**Tudor domain-containing protein 12 (I79_009173) in Cricetulus griseus**

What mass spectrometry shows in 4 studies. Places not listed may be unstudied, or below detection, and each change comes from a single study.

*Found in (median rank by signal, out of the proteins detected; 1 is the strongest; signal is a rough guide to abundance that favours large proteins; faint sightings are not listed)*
  CHO-K1 cells [#1900 of 4400 (3 studies, 1400 to 1900)]
  CHO-K1GS cells [#2400 of 4700 (1 study)]

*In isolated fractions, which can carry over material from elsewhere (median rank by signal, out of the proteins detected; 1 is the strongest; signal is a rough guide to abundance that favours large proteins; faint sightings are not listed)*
  CHO cells, subcellular fractions pooled [#1200 of 4600 (1 study)]